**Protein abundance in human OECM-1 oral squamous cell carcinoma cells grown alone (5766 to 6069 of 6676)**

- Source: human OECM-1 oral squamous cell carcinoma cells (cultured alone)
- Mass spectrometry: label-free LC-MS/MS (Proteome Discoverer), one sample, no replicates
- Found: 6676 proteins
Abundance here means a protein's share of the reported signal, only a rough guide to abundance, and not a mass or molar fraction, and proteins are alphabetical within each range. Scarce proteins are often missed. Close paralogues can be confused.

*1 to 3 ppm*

| Symbol | Protein id | Description |
| --- | --- | --- |
| ABRACL | Q9P1F3 | Costars family protein ABRACL |
| ACTR6 | Q9GZN1 | Actin-related protein 6 |
| ACYP2 | P14621 | Acylphosphatase-2 |
| AKTIP | Q9H8T0 | AKT-interacting protein |
| ALPG | P10696 | Alkaline phosphatase, germ cell type |
| ALS2 | Q96Q42 | Alsin |
| ANKRD54 | Q6NXT1 | Ankyrin repeat domain-containing protein 54 |
| AP3S2 | P59780 | AP-3 complex subunit sigma-2 |
| APC | P25054 | Adenomatous polyposis coli protein |
| APOBEC3B | Q9UH17 | DNA dC->dU-editing enzyme APOBEC-3B |
| ATG4C | Q96DT6 | Cysteine protease ATG4C |
| ATP6V1F | Q16864 | V-type proton ATPase subunit F |
| BIRC3 | Q13489 | Baculoviral IAP repeat-containing protein 3 |
| C4orf33 | Q8N1A6 | UPF0462 protein C4orf33 |
| CALHM2 | Q9HA72 | Calcium homeostasis modulator protein 2 |
| CARD16 | Q5EG05 | Caspase recruitment domain-containing protein 16 |
| CCDC12 | Q8WUD4 | Coiled-coil domain-containing protein 12 |
| CCDC88A | Q3V6T2 | Girdin |
| CCN2 | P29279 | CCN family member 2 |
| CCND3 | P30281 | G1/S-specific cyclin-D3 |
| CDC42EP2 | O14613 | Cdc42 effector protein 2 |
| CDK13 | Q14004 | Cyclin-dependent kinase 13 |
| CDK2AP1 | O14519 | Cyclin-dependent kinase 2-associated protein 1 |
| CDK5RAP2 | Q96SN8 | CDK5 regulatory subunit-associated protein 2 |
| CENPK | Q9BS16 | Centromere protein K |
| CEP135 | Q66GS9 | Centrosomal protein of 135 kDa |
| CEP290 | O15078 | Centrosomal protein of 290 kDa |
| CETN3 | O15182 | Centrin-3 |
| CLK3 | P49761 | Dual specificity protein kinase CLK3 |
| CLSPN | Q9HAW4 | Claspin |
| CMTM4 | Q8IZR5 | CKLF-like MARVEL transmembrane domain-containing protein 4 |
| CNOT4 | O95628 | CCR4-NOT transcription complex subunit 4 |
| CRYL1 | Q9Y2S2 | Lambda-crystallin homolog |
| CWF19L2 | Q2TBE0 | CWF19-like protein 2 |
| DEF6 | Q9H4E7 | Differentially expressed in FDCP 6 homolog |
| DERL2 | Q9GZP9 | Derlin-2 |
| DESI2 | Q9BSY9 | Deubiquitinase DESI2 |
| DGKH | Q86XP1 | Diacylglycerol kinase eta |
| DNAJB2 | P25686 | DnaJ homolog subfamily B member 2 |
| DNAJC30 | Q96LL9 | DnaJ homolog subfamily C member 30, mitochondrial |
| DOCK10 | Q96BY6 | Dedicator of cytokinesis protein 10 |
| DSE | Q9UL01 | Dermatan-sulfate epimerase |
| EEF1AKMT1 | Q8WVE0 | EEF1A lysine methyltransferase 1 |
| EIF5A2 | Q9GZV4 | Eukaryotic translation initiation factor 5A-2 |
| ENOSF1 | Q7L5Y1 | Mitochondrial enolase superfamily member 1 |
| ERCC1 | P07992 | DNA excision repair protein ERCC-1 |
| EZH2 | Q15910 | Histone-lysine N-methyltransferase EZH2 |
| FABP5 | Q01469 | Fatty acid-binding protein 5 |
| FAM107B | Q9H098 | Protein FAM107B |
| FAM111B | Q6SJ93 | Serine protease FAM111B |
| FAM13A | O94988 | Protein FAM13A |
| FAM98C | Q17RN3 | Protein FAM98C |
| FBLIM1 | Q8WUP2 | Filamin-binding LIM protein 1 |
| FCF1 | Q9Y324 | rRNA-processing protein FCF1 homolog |
| FGFR1OP2 | Q9NVK5 | FGFR1 oncogene partner 2 |
| FNIP1 | Q8TF40 | Folliculin-interacting protein 1 |
| GATAD1 | Q8WUU5 | GATA zinc finger domain-containing protein 1 |
| GATC | O43716 | Glutamyl-tRNA(Gln) amidotransferase subunit C, mitochondrial |
| GBP4 | Q96PP9 | Guanylate-binding protein 4 |
| GCFC2 | P16383 | Intron Large complex component GCFC2 |
| GNB1L | Q9BYB4 | Guanine nucleotide-binding protein subunit beta-like protein 1 |
| GPRC5B | Q9NZH0 | G-protein coupled receptor family C group 5 member B |
| GSE1 | Q14687 | Genetic suppressor element 1 |
| GTPBP3 | Q969Y2 | 5-taurinomethyluridine-[tRNA] synthase subunit GTPB3, mitochondrial |
| HEATR5A | Q86XA9 | HEAT repeat-containing protein 5A |
| HMG20B | Q9P0W2 | SWI/SNF-related matrix-associated actin-dependent regulator of chromatin subfamily E member 1-related |
| IFNGR1 | P15260 | Interferon gamma receptor 1 |
| INO80 | Q9ULG1 | Chromatin-remodeling ATPase INO80 |
| INPP5B | P32019 | Type II inositol 1,4,5-trisphosphate 5-phosphatase |
| INTS15 | Q96N11 | Integrator complex subunit 15 |
| JOSD1 | Q15040 | Josephin-1 |
| JOSD2 | Q8TAC2 | Josephin-2 |
| KDM5B | Q9UGL1 | Lysine-specific demethylase 5B |
| KDSR | Q06136 | 3-ketodihydrosphingosine reductase |
| KHNYN | O15037 | Protein KHNYN |
| KIF27 | Q86VH2 | Kinesin-like protein KIF27 |
| KIFC3 | Q9BVG8 | Kinesin-like protein KIFC3 |
| KLHL9 | Q9P2J3 | Kelch-like protein 9 |
| KRT6B | P04259 | Keratin, type II cytoskeletal 6B |
| LETMD1 | Q6P1Q0 | LETM1 domain-containing protein 1 |
| LIN37 | Q96GY3 | Protein lin-37 homolog |
| LPIN1 | Q14693 | Phosphatidate phosphatase LPIN1 |
| LPIN2 | Q92539 | Phosphatidate phosphatase LPIN2 |
| LRRFIP2 | Q9Y608 | Leucine-rich repeat flightless-interacting protein 2 |
| LYRM1 | O43325 | LYR motif-containing protein 1 |
| LYSMD2 | Q8IV50 | LysM and putative peptidoglycan-binding domain-containing protein 2 |
| MARCHF6 | O60337 | E3 ubiquitin-protein ligase MARCHF6 |
| MARK1 | Q9P0L2 | Serine/threonine-protein kinase MARK1 |
| MCRS1 | Q96EZ8 | Microspherule protein 1 |
| MDP1 | Q86V88 | Magnesium-dependent phosphatase 1 |
| MED25 | Q71SY5 | Mediator of RNA polymerase II transcription subunit 25 |
| MED28 | Q9H204 | Mediator of RNA polymerase II transcription subunit 28 |
| METTL2A | Q96IZ6 | tRNA N(3)-cytidine methyltransferase METTL2A |
| MICALL2 | Q8IY33 | MICAL-like protein 2 |
| MIEF1 | Q9NQG6 | Mitochondrial dynamics protein MIEF1 |
| MITD1 | Q8WV92 | MIT domain-containing protein 1 |
| MMS22L | Q6ZRQ5 | Protein MMS22-like |
| MPLKIP | Q8TAP9 | M-phase-specific PLK1-interacting protein |
| MPV17 | P39210 | Mitochondrial inner membrane protein Mpv17 |
| MPV17L2 | Q567V2 | Mpv17-like protein 2 |
| MRNIP | Q6NTE8 | MRN complex-interacting protein |
| MRPL52 | Q86TS9 | Large ribosomal subunit protein mL52 |
| MRTFA | Q969V6 | Myocardin-related transcription factor A |
| MYCBP | Q99417 | c-Myc-binding protein |
| NBEA | Q8NFP9 | Neurobeachin |
| NEURL4 | Q96JN8 | Neuralized-like protein 4 |
| NFYA | P23511 | Nuclear transcription factor Y subunit alpha |
| NUMBL | Q9Y6R0 | Numb-like protein |
| OAS1 | P00973 | 2'-5'-oligoadenylate synthase 1 |
| PACS2 | Q86VP3 | Phosphofurin acidic cluster sorting protein 2 |
| PAIP2 | Q9BPZ3 | Polyadenylate-binding protein-interacting protein 2 |
| PARL | Q9H300 | Presenilin-associated rhomboid-like protein, mitochondrial |
| PBX1 | P40424 | Pre-B-cell leukemia transcription factor 1 |
| PBX2 | P40425 | Pre-B-cell leukemia transcription factor 2 |
| PCLAF | Q15004 | PCNA-associated factor |
| PECR | Q9BY49 | Peroxisomal trans-2-enoyl-CoA reductase |
| PEX3 | P56589 | Peroxisomal biogenesis factor 3 |
| PHLPP2 | Q6ZVD8 | PH domain leucine-rich repeat-containing protein phosphatase 2 |
| PHYH | O14832 | Phytanoyl-CoA dioxygenase, peroxisomal |
| PLXNB1 | O43157 | Plexin-B1 |
| PMS2 | P54278 | Mismatch repair endonuclease PMS2 |
| PNPLA4 | P41247 | Patatin-like phospholipase domain-containing protein 4 |
| POLE4 | Q9NR33 | DNA polymerase epsilon subunit 4 |
| POLR3H | Q9Y535 | DNA-directed RNA polymerase III subunit RPC8 |
| POMGNT1 | Q8WZA1 | Protein O-linked-mannose beta-1,2-N-acetylglucosaminyltransferase 1 |
| PPP1R3D | O95685 | Protein phosphatase 1 regulatory subunit 3D |
| PRKRIP1 | Q9H875 | PRKR-interacting protein 1 |
| PRR12 | Q9ULL5 | Proline-rich protein 12 |
| PYGO2 | Q9BRQ0 | Pygopus homolog 2 |
| RAB20 | Q9NX57 | Ras-related protein Rab-20 |
| RAB30 | Q15771 | Ras-related protein Rab-30 |
| RAB33B | Q9H082 | Ras-related protein Rab-33B |
| RAB3C | Q96E17 | Ras-related protein Rab-3C |
| RAC3 | P60763 | Ras-related C3 botulinum toxin substrate 3 |
| RAD51D | O75771 | DNA repair protein RAD51 homolog 4 |
| RAD9A | Q99638 | Cell cycle checkpoint control protein RAD9A |
| RALYL | Q86SE5 | RNA-binding Raly-like protein |
| RASSF7 | Q02833 | Ras association domain-containing protein 7 |
| RB1CC1 | Q8TDY2 | RB1-inducible coiled-coil protein 1 |
| RBKS | Q9H477 | Ribokinase |
| RBM18 | Q96H35 | Probable RNA-binding protein 18 |
| RBMXL1 | Q96E39 | RNA binding motif protein, X-linked-like-1 |
| RCHY1 | Q96PM5 | RING finger and CHY zinc finger domain-containing protein 1 |
| RECQL4 | O94761 | ATP-dependent DNA helicase Q4 |
| REEP4 | Q9H6H4 | Receptor expression-enhancing protein 4 |
| RFLNB | Q8N5W9 | Refilin-B |
| RGPD5 | Q99666 | RANBP2-like and GRIP domain-containing protein 5/6 |
| RHOU | Q7L0Q8 | Rho-related GTP-binding protein RhoU |
| RLIM | Q9NVW2 | E3 ubiquitin-protein ligase RLIM |
| RNF10 | Q8N5U6 | E3 ubiquitin-protein ligase RNF10 |
| RRAD | P55042 | GTP-binding protein RAD |
| RRAGB | Q5VZM2 | Ras-related GTP-binding protein B |
| S100A14 | Q9HCY8 | Protein S100-A14 |
| SAP30L | Q9HAJ7 | Histone deacetylase complex subunit SAP30L |
| SCD | O00767 | Stearoyl-CoA desaturase |
| SEC14L1 | Q92503 | SEC14-like protein 1 |
| SEC22A | Q96IW7 | Vesicle-trafficking protein SEC22a |
| SECISBP2 | Q96T21 | Selenocysteine insertion sequence-binding protein 2 |
| SEMA4C | Q9C0C4 | Semaphorin-4C |
| SERPINB3 | P29508 | Serpin B3 |
| SH3RF1 | Q7Z6J0 | E3 ubiquitin-protein ligase SH3RF1 |
| SINHCAF | Q9NP50 | SIN3-HDAC complex-associated factor |
| SLC16A2 | P36021 | Monocarboxylate transporter 8 |
| SLC16A7 | O60669 | Monocarboxylate transporter 2 |
| SLC20A2 | Q08357 | Sodium-dependent phosphate transporter 2 |
| SLC25A32 | Q9H2D1 | Solute carrier family 25 member 32 |
| SLC35F2 | Q8IXU6 | Solute carrier family 35 member F2 |
| SLC44A1 | Q8WWI5 | Choline transporter-like protein 1 |
| SMC6 | Q96SB8 | Structural maintenance of chromosomes protein 6 |
| SSH1 | Q8WYL5 | Protein phosphatase Slingshot homolog 1 |
| STEAP4 | Q687X5 | Metalloreductase STEAP4 |
| STK11 | Q15831 | Serine/threonine-protein kinase STK11 |
| STK38L | Q9Y2H1 | Serine/threonine-protein kinase 38-like |
| STXBP6 | Q8NFX7 | Syntaxin-binding protein 6 |
| STYX | Q8WUJ0 | Serine/threonine/tyrosine-interacting protein |
| SYNJ1 | O43426 | Synaptojanin-1 |
| SYS1 | Q8N2H4 | Protein SYS1 homolog |
| SYTL4 | Q96C24 | Synaptotagmin-like protein 4 |
| TAB2 | Q9NYJ8 | TGF-beta-activated kinase 1 and MAP3K7-binding protein 2 |
| TCEANC2 | Q96MN5 | Transcription elongation factor A N-terminal and central domain-containing protein 2 |
| TGFBR2 | P37173 | TGF-beta receptor type-2 |
| TGFBRAP1 | Q8WUH2 | Transforming growth factor-beta receptor-associated protein 1 |
| TJAP1 | Q5JTD0 | Tight junction-associated protein 1 |
| TLK1 | Q9UKI8 | Serine/threonine-protein kinase tousled-like 1 |
| TMA7 | Q9Y2S6 | Translation machinery-associated protein 7 |
| TMEM132A | Q24JP5 | Transmembrane protein 132A |
| TNC | P24821 | Tenascin |
| TNIP2 | Q8NFZ5 | TNFAIP3-interacting protein 2 |
| TOP3B | O95985 | DNA topoisomerase 3-beta-1 |
| TRAPPC2B | P0DI82 | Trafficking protein particle complex subunit 2B |
| TRIM27 | P14373 | Zinc finger protein RFP |
| TRIM44 | Q96DX7 | Tripartite motif-containing protein 44 |
| TSPAN15 | O95858 | Tetraspanin-15 |
| TSR3 | Q9UJK0 | 18S rRNA aminocarboxypropyltransferase |
| TTC13 | Q8NBP0 | Tetratricopeptide repeat protein 13 |
| TTC38 | Q5R3I4 | Tetratricopeptide repeat protein 38 |
| TWSG1 | Q9GZX9 | Twisted gastrulation protein homolog 1 |
| UBAP1 | Q9NZ09 | Ubiquitin-associated protein 1 |
| UBXN8 | O00124 | UBX domain-containing protein 8 |
| USF1 | P22415 | Upstream stimulatory factor 1 |
| USP12 | O75317 | Ubiquitin carboxyl-terminal hydrolase 12 |
| USP9Y | O00507 | Ubiquitin carboxyl-terminal hydrolase 9Y |
| VHL | P40337 | von Hippel-Lindau disease tumor suppressor |
| VPS13C | Q709C8 | Intermembrane lipid transfer protein VPS13C |
| WDR13 | Q9H1Z4 | WD repeat-containing protein 13 |
| YAE1 | Q9NRH1 | Protein YAE1 homolog |
| YIPF1 | Q9Y548 | Protein YIPF1 |
| ZBED1 | O96006 | E3 SUMO-protein ligase ZBED1 |
| ZBTB11 | O95625 | Zinc finger and BTB domain-containing protein 11 |
| ZBTB40 | Q9NUA8 | Zinc finger and BTB domain-containing protein 40 |
| ZDHHC13 | Q8IUH4 | Palmitoyltransferase ZDHHC13 |
| ZFHX4 | Q86UP3 | Zinc finger homeobox protein 4 |
| ZNF148 | Q9UQR1 | Zinc finger protein 148 |
| ZNF277 | Q9NRM2 | Zinc finger protein 277 |
| ZNF44 | P15621 | Zinc finger protein 44 |
| ZNF574 | Q6ZN55 | Zinc finger protein 574 |
| ZNF706 | Q9Y5V0 | Zinc finger protein 706 |
| ZNF709 | Q8N972 | Zinc finger protein 709 |

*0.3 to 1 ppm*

| Gene | Accession | Protein |
| --- | --- | --- |
| ADCY9 | O60503 | Adenylate cyclase type 9 |
| ADGRL2 | O95490 | Adhesion G protein-coupled receptor L2 |
| ALG9 | Q9H6U8 | Alpha-1,2-mannosyltransferase ALG9 |
| ALKBH6 | Q3KRA9 | Probable RNA/DNA demethylase ALKBH6 |
| ANKRD40 | Q6AI12 | Ankyrin repeat domain-containing protein 40 |
| ARHGEF17 | Q96PE2 | Rho guanine nucleotide exchange factor 17 |
| ARHGEF5 | Q12774 | Rho guanine nucleotide exchange factor 5 |
| ATG14 | Q6ZNE5 | Beclin 1-associated autophagy-related key regulator |
| B3GNT3 | Q9Y2A9 | N-acetyllactosaminide beta-1,3-N-acetylglucosaminyltransferase 3 |
| BMP2K | Q9NSY1 | BMP-2-inducible protein kinase |
| BTD | P43251 | Biotinidase |
| C16orf87 | Q6PH81 | UPF0547 protein C16orf87 |
| CCDC71L | Q8N9Z2 | Coiled-coil domain-containing protein 71L |
| CD274 | Q9NZQ7 | Programmed cell death 1 ligand 1 |
| CDC25C | P30307 | M-phase inducer phosphatase 3 |
| CDC7 | O00311 | Cell division cycle 7-related protein kinase |
| CLMP | Q9H6B4 | CXADR-like membrane protein |
| CNEP1R1 | Q8N9A8 | Nuclear envelope phosphatase-regulatory subunit 1 |
| CROT | Q9UKG9 | Peroxisomal carnitine O-octanoyltransferase |
| CWC25 | Q9NXE8 | Pre-mRNA-splicing factor CWC25 homolog |
| CYLD | Q9NQC7 | Ubiquitin carboxyl-terminal hydrolase CYLD |
| DSC3 | Q14574 | Desmocollin-3 |
| DTNBP1 | Q96EV8 | Dysbindin |
| ELF1 | P32519 | ETS-related transcription factor Elf-1 |
| ESPL1 | Q14674 | Separin |
| EXOC6 | Q8TAG9 | Exocyst complex component 6 |
| EXOG | Q9Y2C4 | Nuclease EXOG, mitochondrial |
| FAM177A1 | Q8N128 | Protein FAM177A1 |
| FANCL | Q9NW38 | E3 ubiquitin-protein ligase FANCL |
| FCHSD1 | Q86WN1 | F-BAR and double SH3 domains protein 1 |
| FUCA1 | P04066 | Tissue alpha-L-fucosidase |
| GABPB1 | Q06547 | GA-binding protein subunit beta-1 |
| GCAT | O75600 | 2-amino-3-ketobutyrate coenzyme A ligase, mitochondrial |
| GDPD1 | Q8N9F7 | Lysophospholipase D GDPD1 |
| GMNN | O75496 | Geminin |
| GNAO1 | P09471 | Guanine nucleotide-binding protein G(o) subunit alpha |
| KDF1 | Q8NAX2 | Keratinocyte differentiation factor 1 |
| LIN9 | Q5TKA1 | Protein lin-9 homolog |
| MACIR | Q96GV9 | Macrophage immunometabolism regulator |
| MAD2L2 | Q9UI95 | Mitotic spindle assembly checkpoint protein MAD2B |
| MAGEA8 | P43361 | Melanoma-associated antigen 8 |
| MAP3K6 | O95382 | Mitogen-activated protein kinase kinase kinase 6 |
| MARCKSL1 | P49006 | MARCKS-related protein |
| MCRIP2 | Q9BUT9 | MAPK regulated corepressor interacting protein 2 |
| MECP2 | P51608 | Methyl-CpG-binding protein 2 |
| METTL18 | O95568 | Histidine protein methyltransferase 1 homolog |
| MRM2 | Q9UI43 | rRNA methyltransferase 2, mitochondrial |
| MROH1 | Q8NDA8 | Maestro heat-like repeat-containing protein family member 1 |
| MT-ND5 | P03915 | NADH-ubiquinone oxidoreductase chain 5 |
| OSBPL10 | Q9BXB5 | Oxysterol-binding protein-related protein 10 |
| OSCP1 | Q8WVF1 | Protein OSCP1 |
| PACC1 | Q9H813 | Proton-activated chloride channel |
| PAQR7 | Q86WK9 | Membrane progestin receptor alpha |
| PGS1 | Q32NB8 | CDP-diacylglycerol--glycerol-3-phosphate 3-phosphatidyltransferase, mitochondrial |
| PIK3CA | P42336 | Phosphatidylinositol 4,5-bisphosphate 3-kinase catalytic subunit alpha isoform |
| PINX1 | Q96BK5 | PIN2/TERF1-interacting telomerase inhibitor 1 |
| PIP4K2B | P78356 | Phosphatidylinositol 5-phosphate 4-kinase type-2 beta |
| PKHD1L1 | Q86WI1 | Fibrocystin-L |
| PLD1 | Q13393 | Phospholipase D1 |
| PLEKHA6 | Q9Y2H5 | Pleckstrin homology domain-containing family A member 6 |
| PNMA1 | Q8ND90 | Paraneoplastic antigen Ma1 |
| POLR2I | P36954 | DNA-directed RNA polymerase II subunit RPB9 |
| PPP1R12C | Q9BZL4 | Protein phosphatase 1 regulatory subunit 12C |
| PTGR3 | Q8N4Q0 | Prostaglandin reductase 3 |
| PXDC1 | Q5TGL8 | PX domain-containing protein 1 |
| R3HCC1L | Q7Z5L2 | Coiled-coil domain-containing protein R3HCC1L |
| RAB28 | P51157 | Ras-related protein Rab-28 |
| RAPGEF2 | Q9Y4G8 | Rap guanine nucleotide exchange factor 2 |
| RBM15B | Q8NDT2 | Putative RNA-binding protein 15B |
| RBM41 | Q96IZ5 | RNA-binding protein 41 |
| RFWD3 | Q6PCD5 | E3 ubiquitin-protein ligase RFWD3 |
| RNASEH1 | O60930 | Ribonuclease H1 |
| SLBP | Q14493 | Histone RNA hairpin-binding protein |
| SNX7 | Q9UNH6 | Sorting nexin-7 |
| TENM3 | Q9P273 | Teneurin-3 |
| TEP1 | Q99973 | Telomerase protein component 1 |
| TRAF6 | Q9Y4K3 | TNF receptor-associated factor 6 |
| TRIM14 | Q14142 | Tripartite motif-containing protein 14 |
| UBE3B | Q7Z3V4 | Ubiquitin-protein ligase E3B |
| ULBP2 | Q9BZM5 | UL16-binding protein 2 |
| VRK3 | Q8IV63 | Serine/threonine-protein kinase VRK3 |
| WASHC2C | Q9Y4E1 | WASH complex subunit 2C |
| WDR37 | Q9Y2I8 | WD repeat-containing protein 37 |
| XPA | P23025 | DNA repair protein complementing XP-A cells |
| ZER1 | Q7Z7L7 | Protein zer-1 homolog |
| ZNF316 | A6NFI3 | Zinc finger protein 316 |